# EMB3147 (EMBRYO DEFECTIVE 3147) in Arabidopsis thaliana [Q8RU07]

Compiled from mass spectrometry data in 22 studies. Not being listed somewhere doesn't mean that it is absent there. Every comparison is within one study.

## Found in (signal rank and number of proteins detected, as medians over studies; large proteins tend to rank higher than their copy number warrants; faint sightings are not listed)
- seedling; #660 of 3400 (6 studies, 420 to 1200)
- seed; #790 of 4600 (2 studies, 700 to 870)
- shoot; #550 of 2100 (2 studies, 210 to 900)
- root; #780 of 2800 (2 studies, 530 to 1000)
- leaf; #750 of 1700 (8 studies, middle half 590 to 960)
- mature pollen; #2500 of 3700 (1 study)

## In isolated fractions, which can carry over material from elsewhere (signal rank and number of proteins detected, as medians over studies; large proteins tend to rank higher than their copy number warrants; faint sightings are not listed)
- seed, monosomes; #660 of 6300 (1 study)
- cotyledon, soluble fraction; #410 of 1800 (1 study)
- seed, polysomes; #940 of 5300 (1 study)
- cell suspension culture, soluble fraction; #1200 of 6000 (1 study)

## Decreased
- rof1 rof2 double mutant vs wild type, both at 22 °C, in rof1 rof2 double mutant Arabidopsis thaliana seedlings vs wild-type Arabidopsis thaliana seedlings: quantified only in WT control (n=3)
- rof2 mutant vs wild type, both after heat acclimation at 37 °C, in rof2 mutant Arabidopsis thaliana seedlings vs wild-type Arabidopsis thaliana seedlings: quantified only in WT heat (n=3)